## Rattus norvegicus Alg6, Dolichyl pyrophosphate Man9GlcNAc2 alpha-1,3-glucosyltransferase

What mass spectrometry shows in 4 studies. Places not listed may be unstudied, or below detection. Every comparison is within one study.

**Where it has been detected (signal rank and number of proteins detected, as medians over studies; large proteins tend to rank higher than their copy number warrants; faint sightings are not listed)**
INS-1E cells  #3100 of 10000 (1 study)
submandibular gland  #2300 of 4700 (1 study)
prostate  #2300 of 3900 (1 study)
heart  #4200 of 6700 (1 study)

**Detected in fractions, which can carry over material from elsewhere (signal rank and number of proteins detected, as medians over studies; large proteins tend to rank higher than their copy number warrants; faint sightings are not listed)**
INS-1E cells, membranes  #1400 of 9300 (1 study)

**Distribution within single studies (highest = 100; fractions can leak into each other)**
fractions of INS-1E cells: membranes 100, whole 35, nucleus 17, cytoplasm 2

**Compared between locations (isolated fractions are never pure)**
cytoplasm vs total lysate, in Rattus norvegicus INS-1E cells: 33x lower (n=3)
membrane fraction vs total lysate, in Rattus norvegicus INS-1E cells: 2.3x higher (n=3)
nucleus vs total lysate, in Rattus norvegicus INS-1E cells: 2.2x lower (n=3)